**Retinol dehydrogenase 5 (Rdh5), Rattus norvegicus [A0A0G2K1R4]**

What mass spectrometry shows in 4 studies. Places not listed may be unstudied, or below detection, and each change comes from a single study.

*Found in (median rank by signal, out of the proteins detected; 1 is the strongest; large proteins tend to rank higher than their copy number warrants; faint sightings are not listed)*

• neurointermediate lobe of pituitary — no. 3400 of 7000 (1 study)
• bone marrow mesenchymal stromal cells — no. 3500 of 7300 (1 study)

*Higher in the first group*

• 1 day of differentiation vs undifferentiated myoblasts [membrane-enriched fraction of rat L6 myoblast cell line differentiated into myotubes]: 1.3x (n=3)
• 7-day myotubes vs undifferentiated myoblasts [membrane-enriched fraction of rat L6 myoblast cell line differentiated into myotubes]: 1.7x (n=3)

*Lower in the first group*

• morphine (10 mg/kg daily, 10 days) vs saline control [liver microsomal fraction of adult male Wistar rats]: 1.9x (n=3)